# Human MDA-MB-468 breast cancer cells 48 hours after replacing methionine with homocysteine in the medium

Replacing methionine with homocysteine halts the proliferation of methionine-dependent cancer cells such as the MDA-MB-468 breast cancer line, while non-tumorigenic cells are unaffected. This comparison covers cells held for 48 hours in homocysteine medium against cells in methionine medium.

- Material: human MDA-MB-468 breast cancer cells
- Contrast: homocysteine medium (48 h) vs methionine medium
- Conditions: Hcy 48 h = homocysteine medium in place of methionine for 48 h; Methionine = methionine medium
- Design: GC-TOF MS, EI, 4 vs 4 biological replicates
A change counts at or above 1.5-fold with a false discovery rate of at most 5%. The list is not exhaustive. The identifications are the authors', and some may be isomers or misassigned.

Of 134 compounds compared, 18 were higher and 21 lower in “Hcy 48 h” than in “Methionine”.

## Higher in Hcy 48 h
- Putrescine | 3.3-fold, 4/4 agree, q=0.0007
- MG 18:1 | 3.1-fold, 4/4 agree, q=0.0007
- Leucine | 2.9-fold, 4/4 agree, q=0.006
- Glycerol 3-phosphate | 2.8-fold, 4/4 agree, q=9e-05
- MG 16:0 | 2.3-fold, 4/4 agree, q=0.003
- Isoleucine | 2.3-fold, 4/4 agree, q=0.0004
- Tyrosine | 2.2-fold, 4/4 agree, q=0.0007
- Valine | 2.2-fold, 4/4 agree, q=0.01
- Tryptophan | 2.1-fold, 4/4 agree, q=0.002
- Phenylalanine | 2.1-fold, 4/4 agree, q=0.001
- Glycerol 2-phosphate | 2-fold, 4/4 agree, q=0.005
- Nicotinamide | 2-fold, 4/4 agree, q=0.01
- Sorbitol | 1.8-fold, 4/4 agree, q=0.001
- Glucose 6-phosphate | 1.8-fold, 4/4 agree, q=0.02
- Ethanolamine | 1.7-fold, 4/4 agree, q=0.005
- Elaidic acid or Oleic acid | 1.7-fold, 4/4 agree, q=0.02
- Threonine | 1.6-fold, 4/4 agree, q=0.009
- Myristic acid | 1.5-fold, 4/4 agree, q=0.04

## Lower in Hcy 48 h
- Cysteinylglycine | 5.6-fold, 4/4 agree, q=0.0002
- Uridine | 4.3-fold, 4/4 agree, q=0.001
- Guanosine | 3.4-fold, 4/4 agree, q=0.001
- Cysteine | 3.3-fold, 4/4 agree, q=0.0002
- Uridine monophosphate or Uridine 5'-monophosphate | 3.3-fold, 4/4 agree, q=0.005
- Inosine | 3.1-fold, 4/4 agree, q=0.009
- 2-Hydroxyglutaric acid | 3-fold, 4/4 agree, q=6e-05
- Succinic acid | 2.7-fold, 4/4 agree, q=0.0002
- Uracil | 2.3-fold, 4/4 agree, q=0.002
- Guanine | 2.2-fold, 4/4 agree, q=0.006
- Taurine | 2.1-fold, 4/4 agree, q=0.003
- Hypoxanthine | 2-fold, 4/4 agree, q=0.01
- Adenosine | 2-fold, 4/4 agree, q=0.01
- Maltotriose | 2-fold, 4/4 agree, q=0.009
- CDP | 1.9-fold, 4/4 agree, q=0.02
- Thymine | 1.9-fold, 4/4 agree, q=0.01
- Fumaric acid | 1.8-fold, 4/4 agree, q=0.0007
- 2,5-Dihydroxypyrazine | 1.8-fold, 4/4 agree, q=0.001
- Maltose | 1.7-fold, 4/4 agree, q=0.04
- Malic acid | 1.7-fold, 4/4 agree, q=0.001
- Inosine monophosphate | 1.6-fold, 4/4 agree, q=0.03

Branched-chain and aromatic amino acids rise two- to three-fold, and putrescine rises 3.3-fold. Cysteinylglycine falls most steeply (5.6-fold), and cysteine, nucleosides, uracil and the TCA-cycle intermediates succinate, fumarate and malate also fall. By this time growth is likely slowed, so part of the change may reflect arrest rather than methyl-donor shortage alone.